Title: TGGT1_292130 (Ribosomal protein RPL13A), Toxoplasma gondii

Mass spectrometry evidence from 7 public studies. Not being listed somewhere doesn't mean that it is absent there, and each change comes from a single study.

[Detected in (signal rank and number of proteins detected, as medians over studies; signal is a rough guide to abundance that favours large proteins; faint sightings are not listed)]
- tachyzoites [rank 86 of 4400 (3 studies, 58 to 420)]
- cultured cells [rank 100 of 2600 (1 study)]

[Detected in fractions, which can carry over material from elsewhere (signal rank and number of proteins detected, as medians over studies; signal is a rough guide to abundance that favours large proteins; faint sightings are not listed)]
- tachyzoites, cytoskeleton [rank 24 of 980 (1 study)]
- tachyzoites, exosomes [rank 94 of 320 (1 study)]

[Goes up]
- Toxoplasma gondii infection vs uninfected — cultured human cells — quantified only in infected (n=6)